Nuclear GTPase SLIP-GC (NUGGC), Homo sapiens [Q68CJ6]

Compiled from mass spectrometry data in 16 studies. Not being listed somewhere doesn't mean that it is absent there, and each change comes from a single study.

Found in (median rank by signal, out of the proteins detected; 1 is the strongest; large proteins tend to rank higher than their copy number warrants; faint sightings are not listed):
- H1688 cells | rank 1000 of 2200 (1 study)
- Burkitt lymphoma tumor | rank 1700 of 4900 (1 study)
- Ramos cells | rank 2500 of 6600 (3 studies, 1300 to 2600)
- JJN-3 cells | rank 3100 of 8400 (1 study)
- PANC-1 cells | rank 3300 of 8600 (1 study)
- MM.1S cells | rank 3100 of 6500 (2 studies, 2900 to 3400)
- LP-1 cells | rank 5000 of 8100 (1 study)
- lymphoma cell lines | rank 5800 of 9100 (1 study)
- NCI-H929 cells | rank 5800 of 8500 (1 study)

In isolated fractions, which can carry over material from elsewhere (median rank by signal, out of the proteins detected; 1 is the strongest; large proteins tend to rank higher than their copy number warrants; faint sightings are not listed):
- SU-DHL-5 cells, chromatin | rank 780 of 3400 (1 study)

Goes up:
- EBV infection (4 days) vs uninfected [primary B cells isolated from human peripheral blood and cultured]: 2.9-fold (n=3)
- EBV infection (7 days) vs uninfected [primary B cells isolated from human peripheral blood and cultured]: 5.9-fold (n=3)
- EBV infection (14 days) vs uninfected [primary B cells isolated from human peripheral blood and cultured]: 8-fold (n=3)
- EBV infection (28 days) vs uninfected [primary B cells isolated from human peripheral blood and cultured]: 4.6-fold (n=3)
- dexamethasone vs solvent control [human MM1.S multiple myeloma cells]: 2.4-fold (n=4)
- dexamethasone plus spironolactone 10 µM vs solvent control [human MM1.S multiple myeloma cells]: 2.1-fold (n=4)

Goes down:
- E14 (1 µM, 18 h) vs DMSO [human MM.1S multiple myeloma cells]: 2.6-fold (n=4)
- RMC-7977 (168 h) vs DMSO [human PANC-1 pancreatic cancer cells]: 2-fold (n=3)

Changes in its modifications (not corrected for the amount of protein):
- S785 phosphorylation (Q68CJ6): 30 min anti-IgM stimulation vs unstimulated, both with DMSO solvent [human BL-2 Burkitt lymphoma cells]: 1.4-fold lower (n=2)